# Putative HTH-type transcriptional regulator YvaV (yvaV), Bacillus subtilis [C0SPB8]

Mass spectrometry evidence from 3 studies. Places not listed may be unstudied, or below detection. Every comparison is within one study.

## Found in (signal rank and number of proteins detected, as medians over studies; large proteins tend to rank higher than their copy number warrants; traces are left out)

- cultured cells — no. 970 of 1600 (3 studies, 900 to 1200)

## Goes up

- Bacillus subtilis PY79 cells with clean deletion of rsbRA-rsbS and all other stressosome components vs Bacillus subtilis PY79 wild-type cells | stressosome component deletion vs wild type, untreated | 1.5× (n=3)
- Bacillus subtilis PY79 cells with stop codons in rsbRA and rsbS and deletion of other stressosome components vs Bacillus subtilis PY79 wild-type cells | rsbRA and rsbS stop codons with other stressosome component deletions vs wild type, untreated | 1.6× (n=3)

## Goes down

- Bacillus subtilis PY79 cells with clean deletion of rsbRA-rsbS and all other stressosome components | 3% ethanol (60 min) vs untreated, in stressosome deletion strain | 2.8× (n=3)
- Bacillus subtilis PY79 cells with stop codons in rsbRA and rsbS and deletion of other stressosome components | 3% ethanol (60 min) vs untreated, in rsbRA/rsbS stop-codon strain | 2.4× (n=3)